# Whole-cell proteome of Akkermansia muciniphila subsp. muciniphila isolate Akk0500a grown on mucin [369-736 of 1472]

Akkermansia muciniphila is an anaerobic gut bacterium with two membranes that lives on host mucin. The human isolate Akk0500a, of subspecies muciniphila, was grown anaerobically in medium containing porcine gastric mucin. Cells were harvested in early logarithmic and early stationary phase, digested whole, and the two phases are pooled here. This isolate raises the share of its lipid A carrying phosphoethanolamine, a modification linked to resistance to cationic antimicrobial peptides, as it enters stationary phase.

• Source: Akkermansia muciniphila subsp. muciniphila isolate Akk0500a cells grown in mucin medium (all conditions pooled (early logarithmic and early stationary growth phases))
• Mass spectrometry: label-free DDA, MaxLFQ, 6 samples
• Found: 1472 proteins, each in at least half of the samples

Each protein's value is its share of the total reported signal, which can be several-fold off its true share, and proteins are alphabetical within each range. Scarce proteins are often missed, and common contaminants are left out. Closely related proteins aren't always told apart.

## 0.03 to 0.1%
• alaS, Alanine--tRNA ligase [B2UKT4]
• Amuc_0005, DUF7088 domain-containing protein [B2UL63]
• Amuc_0111, Dihydroorotase, multifunctional complex type [B2ULR2]
• Amuc_0125, Lipolytic protein G-D-S-L family [B2ULS5]
• Amuc_0133, ParB-like partition protein [B2ULT3]
• Amuc_0140, Tyrosine--tRNA ligase [B2ULU0]
• Amuc_0186, Glycoside hydrolase family 95 [B2UM81]
• Amuc_0203, Biotin/lipoyl attachment domain-containing protein [B2UM98]
• Amuc_0211, Uracil-DNA glycosylase superfamily [B2UMA6]
• Amuc_0222, Uncharacterized protein [B2UMB6]
• Amuc_0237, Arsenate reductase and related [B2UMD1]
• Amuc_0242, Pseudouridine synthase [B2UMD6]
• Amuc_0243, Small basic protein [B2UMD7]
• Amuc_0246, Transcriptional regulator MntR [B2UME0]
• Amuc_0260, Redoxin domain protein [B2UMF4]
• Amuc_0267, DUF177 domain-containing protein [B2UMG1]
• Amuc_0275, Sec translocon accessory complex subunit YajC [B2UMR1]
• Amuc_0283, Uncharacterized protein [B2UMR9]
• Amuc_0316, TPR repeat-containing protein [B2UMV2]
• Amuc_0326, DUF3883 domain-containing protein [B2UMW0]
• Amuc_0335, ABC transporter related [B2UMW8]
• Amuc_0336, TonB-dependent receptor [B2UMW9]
• Amuc_0338, Uncharacterized protein [B2UMX1]
• Amuc_0356, Lipoprotein [B2UMY9]
• Amuc_0371, Two component regulator propeller domain protein [B2UN98]
• Amuc_0419, General substrate transporter [B2UNE5]
• Amuc_0420, HEAT repeat domain-containing protein [B2UNE6]
• Amuc_0431, Pyruvate kinase [B2UNF7]
• Amuc_0476, Uncharacterized protein [B2UNU4]
• Amuc_0520, Uncharacterized protein [B2UNY8]
• Amuc_0536, Uncharacterized protein [B2UP04]
• Amuc_0537, Peptidase M42 family protein [B2UP05]
• Amuc_0563, Prepilin-type N-terminal cleavage/methylation domain-containing protein [B2UPC3]
• Amuc_0574, Uncharacterized protein [B2UPD4]
• Amuc_0578, Band 7 protein [B2UPD8]
• Amuc_0585, threonine ammonia-lyase [B2UPE5]
• Amuc_0595, Phospholipid/glycerol acyltransferase [B2UPF5]
• Amuc_0610, Tetratricopeptide TPR_2 repeat protein [B2UPH0]
• Amuc_0669, 2-alkenal reductase [B2UPX1]
• Amuc_0681, UDP-N-acetylmuramate [B2UPY3]
• Amuc_0693, MnmC-like methyltransferase domain-containing protein [B2UPZ5]
• Amuc_0698, Beta-glucanase [B2UQ00]
• Amuc_0704, DUF1015 domain-containing protein [B2UQ06]
• Amuc_0729, Aminoglycoside phosphotransferase [B2UQ31]
• Amuc_0769, Transglutaminase-like domain-containing protein [B2UQ69]
• Amuc_0791, Pre-heme d1 synthase [B2UQ90]
• Amuc_0885, Dihydrolipoamide acetyltransferase component of pyruvate dehydrogenase complex [B2UQI3]
• Amuc_0887, 2-oxoisovalerate dehydrogenase subunit alpha [B2UQI5]
• Amuc_0892, Outer membrane autotransporter barrel domain protein [B2UQJ0]
• Amuc_0895, Putative beta-lactamase-inhibitor-like PepSY-like domain-containing protein [B2UQJ3]
• Amuc_0896, uroporphyrinogen-III C-methyltransferase [B2UQJ4]
• Amuc_0898, DNA topoisomerase [B2UQJ6]
• Amuc_0920, Glycosyl hydrolase family 109 protein 2 [B2UQL7]
• Amuc_0947, Biotin/lipoyl attachment domain-containing protein [B2UQP4]
• Amuc_0952, PEP-CTERM protein-sorting domain-containing protein [B2UQP9]
• Amuc_0996, ABC transporter related [B2UQT9]
• Amuc_1032, beta-N-acetylhexosaminidase [B2UQX3]
• Amuc_1033, Sulfatase [B2UQX4]
• Amuc_1060, Membrane-fusion protein-like protein [B2UR01]
• Amuc_1106, Xaa-Pro aminopeptidase [B2UR47]
• Amuc_1122, Sulfate transporter/antisigma-factor antagonist STAS [B2UR63]
• Amuc_1127, Uncharacterized protein [B2UR68]
• Amuc_1161, Transcriptional regulator, MerR family [B2URA1]
• Amuc_1185, LL-diaminopimelate aminotransferase [B2URC5]
• Amuc_1192, mannose-1-phosphate guanylyltransferase [B2URD2]
• Amuc_1220, Alpha-N-acetylglucosaminidase [B2URG0]
• Amuc_1225, inorganic diphosphatase [B2URG5]
• Amuc_1240, Tetratricopeptide TPR_2 repeat protein [B2URI0]
• Amuc_1245, Mannose-6-phosphate isomerase [B2URI5]
• Amuc_1263, Probable nicotinate-nucleotide pyrophosphorylase [carboxylating] [B2URK3]
• Amuc_1309, Aldose 1-epimerase [B2URP8]
• Amuc_1310, 17 kDa surface antigen [B2URP9]
• Amuc_1398, Hydrogenase accessory protein HypB [B2UKU9]
• Amuc_1401, Hydrogenase expression/formation protein HypD [B2UKV2]
• Amuc_1411, Uncharacterized protein [B2UKW1]
• Amuc_1413, Capsular exopolysaccharide family [B2UKW3]
• Amuc_1424, Major facilitator superfamily MFS_1 [B2UKX3]
• Amuc_1428, Phosphate acetyltransferase [B2UKX7]
• Amuc_1432, Putative lipoprotein [B2UKY1]
• Amuc_1435, UDP-glucose 6-dehydrogenase [B2UKY4]
• Amuc_1438, Glycosyl hydrolase family 98 putative carbohydrate binding module [B2UKY7]
• Amuc_1440, Nitroreductase [B2UKY9]
• Amuc_1473, Tetratricopeptide repeat protein [B2UL22]
• Amuc_1484, Thioredoxin domain-containing protein [B2UL33]
• Amuc_1488, YicC family protein [B2UL37]
• Amuc_1498, Laccase domain-containing protein [B2UL47]
• Amuc_1499, Putative sigma E regulatory protein, MucB/RseB [B2UL48]
• Amuc_1514, Peptidase M60 domain-containing protein [B2ULE8]
• Amuc_1519, Helicase domain protein [B2ULF3]
• Amuc_1523, Prepilin-type N-terminal cleavage/methylation domain-containing protein [B2ULF7]
• Amuc_1525, Prepilin-type N-terminal cleavage/methylation domain-containing protein [B2ULF9]
• Amuc_1533, indole-3-glycerol-phosphate synthase [B2ULG7]
• Amuc_1565, Alpha-2-macroglobulin domain protein [B2ULJ9]
• Amuc_1586, Type II secretion system protein E [B2ULL9]
• Amuc_1591, Cytidyltransferase-related domain protein [B2ULM4]
• Amuc_1597, Polyprenyl synthetase [B2ULN0]
• Amuc_1616, Polysaccharide deacetylase [B2ULZ2]
• Amuc_1624, NfeD-like C-terminal domain-containing protein [B2UM00]
• Amuc_1638, Type II and III secretion system protein [B2UM14]
• Amuc_1652, Phosphatidylserine decarboxylase-related [B2UM27]
• Amuc_1669, beta-N-acetylhexosaminidase [B2UM43]
• Amuc_1693, oxoglutarate dehydrogenase (succinyl-transferring) [B2UM67]
• Amuc_1717, Uncharacterized protein [B2UMH9]
• Amuc_1759, Peptidase M20 [B2UMM1]
• Amuc_1767, Secreted protein [B2UMM9]
• Amuc_1771, Aminotransferase [B2UMN3]
• Amuc_1776, TPR repeat-containing protein [B2UMN8]
• Amuc_1785, Uncharacterized protein [B2UMP7]
• Amuc_1789, Molecular chaperone [B2UMQ1]
• Amuc_1815, beta-N-acetylhexosaminidase [B2UN22]
• Amuc_1816, Enolase C-terminal domain-containing protein [B2UN23]
• Amuc_1821, Putative SAM-dependent methyltransferase [B2UN28]
• Amuc_1835, exo-alpha-sialidase [B2UN42]
• Amuc_1844, PDZ/DHR/GLGF domain protein [B2UN50]
• Amuc_1869, starch synthase [B2UN72]
• Amuc_1880, Isocitrate dehydrogenase [B2UN83]
• Amuc_1947, N-acylglucosamine 2-epimerase [B2UNP4]
• Amuc_2001, Putative lipoprotein [B2UP41]
• Amuc_2025, DEAD/DEAH box helicase domain protein [B2UP64]
• Amuc_2026, Beta-lactamase domain protein [B2UP65]
• Amuc_2029, Efflux transporter, RND family, MFP subunit [B2UP68]
• Amuc_2037, Iron-sulfur cluster carrier protein [B2UP76]
• Amuc_2042, Transporter, hydrophobe/amphiphile efflux-1 (HAE1) family [B2UP81]
• Amuc_2072, Rubrerythrin [B2UPB0]
• Amuc_2077, Polysaccharide export protein [B2UPB5]
• Amuc_2100, Aminoglycoside phosphotransferase [B2UPN1]
• Amuc_2112, Uncharacterized protein [B2UPP3]
• Amuc_2119, ATPase associated with various cellular activities AAA_3 [B2UPQ0]
• Amuc_2134, DUF4870 domain-containing protein [B2UPR5]
• Amuc_2137, Nitroreductase [B2UPR8]
• Amuc_2150, Quinolinate synthase [B2UPT0]
• Amuc_2167, oligopeptidase A [B2UPU6]
• Amuc_2176, UvrABC system protein A [B2UPV5]
• arcB, Ornithine carbamoyltransferase [B2UML6]
• argH, Argininosuccinate lyase [B2UQD9]
• argJ, Arginine biosynthesis bifunctional protein ArgJ [B2UKZ7]
• aroB, 3-dehydroquinate synthase [B2URF8]
• carA, Carbamoyl phosphate synthase small chain [B2URJ0]
• clpP, ATP-dependent Clp protease proteolytic subunit [B2UQZ2]
• clpX, ATP-dependent Clp protease ATP-binding subunit ClpX [B2UQZ1]
• cmk, Cytidylate kinase [B2UPF4]
• dapF, Diaminopimelate epimerase [B2ULA2]
• ddl, D-alanine--D-alanine ligase [B2UPW3]
• def, Peptide deformylase [B2UN70]
• dnaJ, Chaperone protein DnaJ [B2UL09]
• dnaX, DNA polymerase III subunit gamma/tau [B2URG8]
• ftsH, ATP-dependent zinc metalloprotease FtsH [B2UMY1]
• gatB, Aspartyl/glutamyl-tRNA(Asn/Gln) amidotransferase subunit B [B2UMA7]
• gatC, Aspartyl/glutamyl-tRNA(Asn/Gln) amidotransferase subunit C [B2UMP5]
• glaB, Alpha-1,3-galactosidase B [B2UNU8]
• glsA, Glutaminase [B2UL96]
• gltX, Glutamate--tRNA ligase [B2UN91]
• gmd, GDP-mannose 4,6-dehydratase [B2URI9]
• grpE, Protein GrpE [B2UL08]
• gyrB, DNA gyrase subunit B [B2URM5]
• hisB, Imidazoleglycerol-phosphate dehydratase [B2UL23]
• hldD, ADP-L-glycero-D-manno-heptose-6-epimerase [B2UQ57]
• ispH, 4-hydroxy-3-methylbut-2-enyl diphosphate reductase [B2UM22]
• kdsB, 3-deoxy-manno-octulosonate cytidylyltransferase [B2ULW9]
• lepA, Elongation factor 4 [B2UQX7]
• lpxA, Acyl-[acyl-carrier-protein]--UDP-N-acetylglucosamine O-acyltransferase [B2ULY0]
• lpxD, UDP-3-O-acylglucosamine N-acyltransferase [B2UND2]
• lysA, Diaminopimelate decarboxylase [B2UQ22]
• menB, 1,4-dihydroxy-2-naphthoyl-CoA synthase [B2UMY4]
• metK, S-adenosylmethionine synthase [B2UR09]
• mnmG, tRNA uridine 5-carboxymethylaminomethyl modification enzyme MnmG [B2UQB0]
• murE, UDP-N-acetylmuramoyl-L-alanyl-D-glutamate--2,6-diaminopimelate ligase [B2UPL3]
• nuoB, NADH-quinone oxidoreductase subunit B [B2UPT6]
• nuoC, NADH-quinone oxidoreductase subunit C [B2UPT7]
• nuoH, NADH-quinone oxidoreductase subunit H [B2ULY6]
• nusB, Transcription antitermination protein NusB [B2UNF0]
• obg, GTPase Obg [B2UQ30]
• panC, Pantothenate synthetase [B2UND0]
• prfA, Peptide chain release factor 1 [B2UL99]
• purD, Phosphoribosylamine--glycine ligase [B2UN65]
• purN, Phosphoribosylglycinamide formyltransferase [B2URM1]
• pyrB, Aspartate carbamoyltransferase catalytic subunit [B2ULR3]
• pyrD, Dihydroorotate dehydrogenase (quinone) [B2UNA2]
• pyrE, Orotate phosphoribosyltransferase [B2UPP1]
• rph, Ribonuclease PH [B2UNC2]
• rpmF, Large ribosomal subunit protein bL32 [B2UMG0]
• rsmH, Ribosomal RNA small subunit methyltransferase H [B2UPL0]
• tatA, Sec-independent protein translocase protein TatA [B2UMD4]
• thiM, Hydroxyethylthiazole kinase [B2UP55]
• trpB, Tryptophan synthase beta chain [B2UM74]
• trpS, Tryptophan--tRNA ligase [B2ULC6]
• ychF, Ribosome-binding ATPase YchF [B2UNH1]

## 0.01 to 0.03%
• Amuc_0010, Alpha-L-fucosidase [B2UL68]
• Amuc_0022, Lipolytic protein G-D-S-L family [B2UL80]
• Amuc_0036, YD repeat protein [B2UL94]
• Amuc_0037, Amino acid permease-associated region [B2UL95]
• Amuc_0058, ATP:guanido phosphotransferase [B2ULB5]
• Amuc_0064, 5-oxopent-3-ene-1,2,5-tricarboxylate decarboxylase [B2ULC0]
• Amuc_0066, Putative ATP/GTP-binding protein [B2ULC2]
• Amuc_0067, GatB/YqeY domain protein [B2ULC3]
• Amuc_0071, Universal stress protein [B2ULC7]
• Amuc_0074, Lipoprotein [B2ULD0]
• Amuc_0079, Cobyrinic acid ac-diamide synthase [B2ULD5]
• Amuc_0116, FAD dependent oxidoreductase [B2ULR7]
• Amuc_0152, Tubulin/FtsZ GTPase [B2ULV2]
• Amuc_0164, Uncharacterized protein [B2ULW4]
• Amuc_0175, PDZ/DHR/GLGF domain protein [B2ULX5]
• Amuc_0183, Beta-lactamase [B2UM78]
• Amuc_0193, Cysteine desulfurase [B2UM88]
• Amuc_0216, Enterotoxin [B2UMB0]
• Amuc_0218, P-type Ca(2+) transporter [B2UMB2]
• Amuc_0223, hydroxymethylpyrimidine kinase [B2UMB7]
• Amuc_0268, Histidine triad (HIT) protein [B2UMG2]
• Amuc_0269, Threonylcarbamoyl-AMP synthase [B2UMG3]
• Amuc_0289, PpiC-type peptidyl-prolyl cis-trans isomerase [B2UMS5]
• Amuc_0313, Glycosyltransferase RgtA/B/C/D-like domain-containing protein [B2UMU9]
• Amuc_0339, Phospholipid/glycerol acyltransferase [B2UMX2]
• Amuc_0343, Thiol:disulfide interchange protein-like protein [B2UMX6]
• Amuc_0350, Putative ATP-binding protein [B2UMY3]
• Amuc_0355, Secreted protein [B2UMY8]
• Amuc_0364, Uncharacterized protein [B2UMZ7]
• Amuc_0366, Transcriptional regulator, NifA subfamily, Fis Family [B2UMZ9]
• Amuc_0369, beta-N-acetylhexosaminidase [B2UN02]
• Amuc_0374, DNA polymerase III subunit alpha [B2UNA1]
• Amuc_0425, Signal recognition particle-docking protein FtsY [B2UNF1]
• Amuc_0454, Sialate O-acetylesterase domain-containing protein [B2UNI0]
• Amuc_0455, Lipolytic protein G-D-S-L family [B2UNI1]
• Amuc_0464, Uncharacterized protein [B2UNJ0]
• Amuc_0467, Nudix hydrolase domain-containing protein [B2UNT5]
• Amuc_0486, Ferric uptake regulator, Fur family [B2UNV4]
• Amuc_0488, FeS assembly protein SufB [B2UNV6]
• Amuc_0491, Sulfatase [B2UNV9]
• Amuc_0509, F0F1-type ATP synthase delta subunit-like protein [B2UNX7]
• Amuc_0514, Peptidoglycan glycosyltransferase [B2UNY2]
• Amuc_0524, Lipoprotein [B2UNZ2]
• Amuc_0539, Glycoside hydrolase family 2 sugar binding [B2UP07]
• Amuc_0546, Biopolymer transport protein ExbD/TolR [B2UP14]
• Amuc_0572, XRE family transcriptional regulator [B2UPD2]
• Amuc_0573, 3'-5' exonuclease [B2UPD3]
• Amuc_0593, Phospholipid/glycerol acyltransferase [B2UPF3]
• Amuc_0607, Endonuclease/exonuclease/phosphatase [B2UPG7]
• Amuc_0678, Organic solvent tolerance-like N-terminal domain-containing protein [B2UPY0]
• Amuc_0680, Haloacid dehalogenase-like hydrolase [B2UPY2]
• Amuc_0697, Beta-glucanase [B2UPZ9]
• Amuc_0700, Lipoprotein [B2UQ02]
• Amuc_0736, Protein tyrosine phosphatase [B2UQ37]
• Amuc_0739, Nodulation protein L [B2UQ40]
• Amuc_0746, Protein-export membrane protein SecG [B2UQ47]
• Amuc_0750, Phosphoesterase RecJ domain protein [B2UQ51]
• Amuc_0753, Glycosyl transferase family 8 [B2UQ54]
• Amuc_0771, Beta-galactosidase [B2UQ71]
• Amuc_0793, Uncharacterized protein [B2UQ92]
• Amuc_0797, Protein serine/threonine phosphatase [B2UQ96]
• Amuc_0821, Peptidoglycan-binding LysM [B2UQB9]
• Amuc_0847, Metal dependent phosphohydrolase [B2UQE5]
• Amuc_0850, RNA methyltransferase, TrmA family [B2UQE8]
• Amuc_0859, Anion transporter [B2UQF7]
• Amuc_0863, Glycosyl hydrolase family 88 [B2UQG1]
• Amuc_0875, Glycoside hydrolase family 16 [B2UQH3]
• Amuc_0877, DNA repair protein RecN [B2UQH5]
• Amuc_0958, Exodeoxyribonuclease III Xth [B2UQQ5]
• Amuc_0959, dITP/XTP pyrophosphatase [B2UQQ6]
• Amuc_0965, Tetratricopeptide repeat protein [B2UQR2]
• Amuc_0968, Exopolysaccharide biosynthesis polyprenyl glycosylphosphotransferase [B2UQR5]
• Amuc_0988, TatD-related deoxyribonuclease [B2UQT2]
• Amuc_1027, ABC transporter related [B2UQW8]
• Amuc_1054, Uncharacterized protein [B2UQZ5]
• Amuc_1079, L-aspartate oxidase [B2UR20]
• Amuc_1103, Glutamyl aminopeptidase [B2UR44]
• Amuc_1119, Peptidase M43 pregnancy-associated plasma-A domain-containing protein [B2UR60]
• Amuc_1129, Uncharacterized protein [B2UR70]
• Amuc_1177, Lipocalin family protein [B2URB7]
• Amuc_1219, Uncharacterized protein [B2URF9]
• Amuc_1223, Orotidine-5'-phosphate decarboxylase [B2URG3]
• Amuc_1227, Nucleoid-associated protein Amuc_1227 [B2URG7]
• Amuc_1238, MotA/TolQ/ExbB proton channel [B2URH8]
• Amuc_1242, Inositol-1-monophosphatase [B2URI2]
• Amuc_1259, Lipolytic protein G-D-S-L family [B2URJ9]
• Amuc_1262, Pyridoxamine 5'-phosphate oxidase [B2URK2]
• Amuc_1278, Sodium/hydrogen exchanger [B2URL8]
• Amuc_1280, Aminopeptidase [B2URM0]
• Amuc_1283, Outer membrane autotransporter barrel domain protein [B2URM3]
• Amuc_1286, DNA topoisomerase (ATP-hydrolyzing) [B2URM6]
• Amuc_1312, Peptidase M16 domain protein [B2URQ1]
• Amuc_1414, Polysaccharide export protein [B2UKW4]
• Amuc_1457, Phosphoribosylformimino-5-aminoimidazole carboxamide ribotide isomerase [B2UL06]
• Amuc_1465, Signal peptidase I [B2UL14]
• Amuc_1480, Peptidase S11 D-alanyl-D-alanine carboxypeptidase 1 [B2UL29]
• Amuc_1495, 3-dehydroquinate dehydratase [B2UL44]
• Amuc_1516, Putative PAS/PAC sensor protein [B2ULF0]
• Amuc_1524, Prepilin-type N-terminal cleavage/methylation domain-containing protein [B2ULF8]
• Amuc_1562, ATP-dependent nuclease subunit B-like protein [B2ULJ6]
• Amuc_1572, Citrate synthase [B2ULK6]
• Amuc_1581, Glycosyl transferase family 2 [B2ULL4]
• Amuc_1582, Glycosyl transferase family 2 [B2ULL5]
• Amuc_1593, Fibronectin type-III domain-containing protein [B2ULM6]
• Amuc_1600, FeS assembly SUF system protein SufT [B2ULN3]
• Amuc_1608, NADH-quinone oxidoreductase subunit J [B2ULY4]
• Amuc_1618, Riboflavin synthase [B2ULZ4]
• Amuc_1621, 4-alpha-glucanotransferase [B2ULZ7]
• Amuc_1622, Lipoprotein [B2ULZ8]
• Amuc_1634, Phosphate transporter [B2UM10]
• Amuc_1639, AsmA-like C-terminal domain-containing protein [B2UM15]
• Amuc_1703, Ferritin [B2UM77]
• Amuc_1730, Delta-aminolevulinic acid dehydratase [B2UMJ2]
• Amuc_1750, LPS biosynthesis protein-like protein [B2UML2]
• Amuc_1751, 1,4-alpha-glucan branching enzyme [B2UML3]
• Amuc_1753, Fe-S metabolism associated SufE [B2UML5]
• Amuc_1755, Sulfatase [B2UML7]
• Amuc_1773, DUF218 domain-containing protein [B2UMN5]
• Amuc_1818, PUA domain containing protein [B2UN25]
• Amuc_1820, KH domain protein [B2UN27]
• Amuc_1833, L-fucose transporter [B2UN40]
• Amuc_1850, Alanine racemase [B2UN53]
• Amuc_1856, Metallophosphoesterase [B2UN59]
• Amuc_1859, 2-dehydropantoate 2-reductase [B2UN62]
• Amuc_1951, NADH:flavin oxidoreductase/NADH oxidase [B2UNP8]
• Amuc_1976, Sel1 domain protein repeat-containing protein [B2UNS3]
• Amuc_2011, Alanine racemase [B2UP50]
• Amuc_2019, beta-N-acetylhexosaminidase [B2UP58]
• Amuc_2020, LAO/AO transport system ATPase [B2UP59]
• Amuc_2021, NUDIX hydrolase [B2UP60]
• Amuc_2039, Citramalate synthase [B2UP78]
• Amuc_2066, L-glutamate gamma-semialdehyde dehydrogenase [B2UPA5]
• Amuc_2111, ErfK/YbiS/YcfS/YnhG family protein [B2UPP2]
• Amuc_2118, Nitrilase/cyanide hydratase and apolipoprotein N-acyltransferase [B2UPP9]
• Amuc_2124, Nicotinate-nucleotide adenylyltransferase [B2UPQ5]
• Amuc_2133, Uncharacterized protein [B2UPR4]
• Amuc_2141, Transcriptional regulator [B2UPS1]
• Amuc_2163, Sel1 domain protein repeat-containing protein [B2UPU2]
• asnS, Asparagine--tRNA ligase [B2UPZ1]
• cobT, Nicotinate-nucleotide--dimethylbenzimidazole phosphoribosyltransferase [B2UM55]
• cysS, Cysteine--tRNA ligase [B2UQX2]
• der, GTPase Der [B2UMV5]
• dxr, 1-deoxy-D-xylulose 5-phosphate reductoisomerase [B2UMJ9]
• ftsA, Cell division protein FtsA [B2ULV3]
• fucK, L-fuculokinase [B2UN37]
• gmhA, Phosphoheptose isomerase [B2UNE0]
• gpmA, 2,3-bisphosphoglycerate-dependent phosphoglycerate mutase [B2UQ72]
• gpsA, Glycerol-3-phosphate dehydrogenase [B2UQ94]
• hflX, GTPase HflX [B2UPE7]
• hisF, Imidazole glycerol phosphate synthase subunit HisF [B2UQA2]
• hisH, Imidazole glycerol phosphate synthase subunit HisH [B2UL24]
• hldE, Bifunctional protein HldE [B2UNE1]
• ispF, 2-C-methyl-D-erythritol 2,4-cyclodiphosphate synthase [B2URI3]
• leuB, 3-isopropylmalate dehydrogenase [B2UQ84]
• ligA, DNA ligase [B2UL69]
• miaB, tRNA-2-methylthio-N(6)-dimethylallyladenosine synthase [B2UQE7]
• mraZ, Transcriptional regulator MraZ [B2UPK9]
• murA, UDP-N-acetylglucosamine 1-carboxyvinyltransferase [B2UNJ3]
• murB, Multifunctional fusion protein [B2UPW2]
• murD, UDP-N-acetylmuramoylalanine--D-glutamate ligase [B2UPV8]
• murG, UDP-N-acetylglucosamine--N-acetylmuramyl-(pentapeptide) pyrophosphoryl-undecaprenol N-acetylglucosamine transferase [B2UPW1]
• nadK, NAD kinase [B2UQM1]
• nrdR, Transcriptional repressor NrdR [B2UQD6]
• panB, 3-methyl-2-oxobutanoate hydroxymethyltransferase [B2UME9]
• pdxJ, Pyridoxine 5'-phosphate synthase [B2URE7]
• pfp, Pyrophosphate--fructose 6-phosphate 1-phosphotransferase [B2UM45]
• ppk, Polyphosphate kinase [B2UQN5]
• proB, Glutamate 5-kinase [B2UNZ7]
• pyrR, Bifunctional protein PyrR [B2ULR4]
• queF, NADPH-dependent 7-cyano-7-deazaguanine reductase [B2UN89]
• rho, Transcription termination factor Rho [B2UQ10]
• ribH, 6,7-dimethyl-8-ribityllumazine synthase [B2UNE9]
• rimO, Ribosomal protein uS12 methylthiotransferase RimO [B2ULZ9]
• rsfS, Ribosomal silencing factor RsfS [B2UMY0]
• rsmA, Ribosomal RNA small subunit methyltransferase A [B2UR67]
• rsmI, Ribosomal RNA small subunit methyltransferase I [B2UPG8]
• speA, Biosynthetic arginine decarboxylase [B2UM33]
• trmD, tRNA (guanine-N(1)-)-methyltransferase [B2UMD8]
• trpA, Tryptophan synthase alpha chain [B2ULH0]
• trpF, N-(5'-phosphoribosyl)anthranilate isomerase [B2ULG8]
• tsaD, tRNA N6-adenosine threonylcarbamoyltransferase [B2UQZ0]